# Saccharomyces cerevisiae GDH2 NAD-specific glutamate dehydrogenase

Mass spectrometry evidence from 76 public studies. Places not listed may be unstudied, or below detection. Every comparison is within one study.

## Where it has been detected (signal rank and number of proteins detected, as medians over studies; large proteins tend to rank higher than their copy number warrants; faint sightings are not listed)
meiotic cells	no. 120 of 2600 (1 study)
colonies	no. 210 of 2500 (1 study)
cultured cells	no. 830 of 3200 (66 studies, middle half 420 to 1300)

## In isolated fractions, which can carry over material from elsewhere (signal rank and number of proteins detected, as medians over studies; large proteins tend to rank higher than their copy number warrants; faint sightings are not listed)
cultured cells, cytosol	no. 460 of 2600 (1 study)
cultured cells, 24,000 g pellet	no. 920 of 3400 (1 study)
cultured cells, chromatin	no. 1100 of 4600 (1 study)

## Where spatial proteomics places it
cytosol	yeast cells

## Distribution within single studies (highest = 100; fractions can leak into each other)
fractions of cultured cells: cytosol 100, 24,000 g pellet 52, 3,000 g pellet 23, 12,000 g pellet 18

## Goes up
Saccharomyces cerevisiae cells; stationary phase vs logarithmic phase, both in YPD medium: 14× (n=2)
wild-type Saccharomyces cerevisiae cells grown in SCD medium; tunicamycin (4 h) vs untreated: 54× (n=4)
wild-type Saccharomyces cerevisiae cells grown in SCD medium; tunicamycin (2 h) vs untreated: 2.8× (n=4)
wild-type Saccharomyces cerevisiae cells grown in SCD medium; rpn4 deletion vs wild type, both untreated: 21× (n=4)
wild-type Saccharomyces cerevisiae cells grown in SCD medium; tunicamycin (4 h) vs untreated, in rpn4 deletion cells: 3.3× (n=4)
soluble fraction of Saccharomyces cerevisiae cultures; 37 °C for 30 min then recovery at 25 °C vs 25 °C: 2.4× (n=3)
soluble fraction of Saccharomyces cerevisiae cultures; 42 °C for 30 min then recovery at 25 °C vs 25 °C: 2.2× (n=3)
whole-cell extracts of Saccharomyces cerevisiae cells sorted by replicative age; replicatively aged vs young cells, both in normal 2% dextrose: 8.3× (n=3)
Saccharomyces cerevisiae cells grown in synthetic complete glucose medium; ups1Δ vs wild type: 2.8× (n=4)
Saccharomyces cerevisiae BY4741 rrp6 deletion cells vs Saccharomyces cerevisiae BY4741 wild-type cells; rrp6 deletion vs wild type, both naive: 1.6× (n=4)
exponentially growing Saccharomyces cerevisiae W303 cells in YEPD medium at 25 °C; ubc4 deletion vs wild type: 1.6× (n=3)
Saccharomyces cerevisiae BY4741 cells; 2 h glycerol at 37°C vs glucose, wild type: 3.5× (n=4)
clarified lysate of Saccharomyces cerevisiae BY4742 cells from log-phase culture; desiccated and rehydrated soluble fraction vs total lysate: 1.6× (n=3)
whole-cell homogenate of Saccharomyces cerevisiae (strain SSY122) cells grown in SCD medium; 8 mM DTT (2 h) vs untreated: 9.8× (n=3)
whole-cell homogenate of Saccharomyces cerevisiae (strain SSY122) cells grown in SCD medium; 2 ug/ml tunicamycin (3 h) vs untreated: 14× (n=3)
Saccharomyces cerevisiae cells; ethanol vs glucose as carbon source, wild type: 190× (n=4)
whole cells of Saccharomyces cerevisiae strain BY4741; oleate vs glucose as carbon source: 9.4× (n=4)
haploid Saccharomyces cerevisiae cells grown in SCD medium; glucose starvation in SC medium for 20 h vs exponential growth in glucose medium: 3.7× (n=4)
haploid Saccharomyces cerevisiae cells grown in SCD medium; prior heat shock vs no heat shock, 1 h glucose starvation with antimycin A: 1.5× (n=4)
haploid Saccharomyces cerevisiae cells grown in SCD medium; prior heat shock vs no heat shock, 20 h glucose starvation with antimycin A: 1.6× (n=4)

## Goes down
Saccharomyces cerevisiae chemostat cultures at dilution rate 0.2 per hour; nitrogen limitation (C/N 30) vs carbon limitation: 2.4× (n=2)
Saccharomyces cerevisiae cells; 2 h recovery vs YPE growth, wild type: 1.9× (n=3)
diploid SK1 budding yeast cells; 5 h vs 0 h in sporulation medium: 3.3× (n=3)
diploid SK1 budding yeast cells; 10 h vs 0 h in sporulation medium: 2.5× (n=3)
Saccharomyces cerevisiae W303-derived yeast cells; atg13 deletion vs wild type, both under nitrogen starvation: 3.3× (n=3)
Saccharomyces cerevisiae W303-derived yeast cells; atg13 pho81 double deletion vs wild type, both under nitrogen starvation: 4× (n=3)
haploid Saccharomyces cerevisiae cells grown in SCD medium; antimycin A vs no antimycin A, 20 h glucose starvation: 4× (n=4)

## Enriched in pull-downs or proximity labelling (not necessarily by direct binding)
anti-FLAG pull-downs from lysed mitochondria of Saccharomyces cerevisiae; Phb2-FLAG pull-down vs untagged wild-type control, LDS elution: quantified only in Phb2-FLAG (n=3)

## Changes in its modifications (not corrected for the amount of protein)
S242 phosphorylation (P33327): Saccharomyces cerevisiae cells grown in synthetic dextrose complete medium; rapamycin for 1 h vs untreated, in npr1 deletion cells: 1.6× higher (n=3)
S482 phosphorylation (P33327): Saccharomyces cerevisiae cells grown in synthetic dextrose complete medium; rapamycin for 1 h vs untreated, in npr1 deletion cells: 2.7× higher (n=3)
S482 phosphorylation (P33327): Saccharomyces cerevisiae wild-type cells grown in synthetic dextrose complete medium; nitrogen starvation vs exponential growth, wild type: 3.6× higher (n=6)
T157 phosphorylation (P33327): meiotic Saccharomyces cerevisiae SK1 GAL-NDT80 GAL4.ER cells synchronised by prophase I arrest and release; 80 min (anaphase I) vs 50 min (metaphase I) after prophase I release: 3.3× higher (n=2)